== Uridine kinase (udk) in Escherichia coli ==

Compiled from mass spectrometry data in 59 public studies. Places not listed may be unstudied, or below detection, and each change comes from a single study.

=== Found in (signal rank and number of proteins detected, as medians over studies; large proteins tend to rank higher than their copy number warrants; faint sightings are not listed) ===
* cultured cells (Escherichia coli with Escherichia virus T7) | #530 of 2700 (1 study)
* cultured cells (Escherichia coli with Piromyces finnis) | #670 of 1600 (1 study)
* cultured cells | #790 of 1900 (50 studies, middle half 650 to 1000)
* cultured cells (Escherichia coli with Eggerthella lenta) | #680 of 1300 (1 study)
* cultured cells (Escherichia coli with Escherichia phage hildybeyeler) | #940 of 2400 (1 study)
* biofilm | #920 of 2100 (2 studies, 830 to 1000)

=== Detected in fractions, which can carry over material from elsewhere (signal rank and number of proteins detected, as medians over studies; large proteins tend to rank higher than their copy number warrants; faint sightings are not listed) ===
* cultured cells, insoluble fraction | #260 of 1100 (1 study)
* cultured cells, protein aggregates | #500 of 2400 (1 study)
* cultured cells, soluble fraction | #490 of 2100 (1 study)
* cultured cells, soluble high molecular weight fraction | #530 of 1800 (1 study)

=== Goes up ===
* Escherichia coli W3110 Δrha cells carrying a rhamnose-inducible expression vector, grown in LB; periplasmic hGH production (DsbA signal peptide) vs empty vector: quantified only in DsbA-hGH (n=3)
* Escherichia coli W3110 Δrha cells carrying a rhamnose-inducible expression vector, grown in LB; periplasmic hGH production (PhoA signal peptide) vs empty vector: quantified only in PhoA-hGH (n=3)
* Escherichia coli K-12 cells growing in LB; 45 min outgrowth vs stationary phase (0 min): 3.5x (n=2)
* Escherichia coli K-12 cells growing in LB; 90 min outgrowth vs stationary phase (0 min): 11x (n=2)
* Escherichia coli ATCC 25922 grown to early stationary phase in Mueller-Hinton broth; nitroxoline-resistant mutant M10 vs wild type: 2.1x (n=4)
* Escherichia coli BW25113 cells grown anaerobically in LB with nitrate; tusA deletion vs wild type: 1.6x (n=3)
* engineered formatotrophic Escherichia coli K4 strains; evolved K4Me1 vs K4e parental strain: 3x (n=3)
* Escherichia coli BW25113 cells grown in M9 minimal medium; glucose plus casamino acids vs glucose only, wild type: 1.5x (n=3)
* Escherichia coli cells grown in M9 minimal medium; glucose plus casamino acids vs glucose only, strain LY177: 1.7x (n=3)

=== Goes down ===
* Escherichia coli K-12 cells; editing-deficient IleRS vs wild-type IleRS, both with clpB deletion and norvaline added: 1.5x (n=4)
* Escherichia coli K-12 cells; norvaline added vs no addition, editing-deficient IleRS with clpB deletion: 1.6x (n=4)

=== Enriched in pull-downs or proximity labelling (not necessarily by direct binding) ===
* anti-FLAG pull-downs from Escherichia coli K12 lysate with TEV elution; RpoB-SPA pull-down vs untagged K12 mock pull-down: 2.2x (n=3, technical repeats)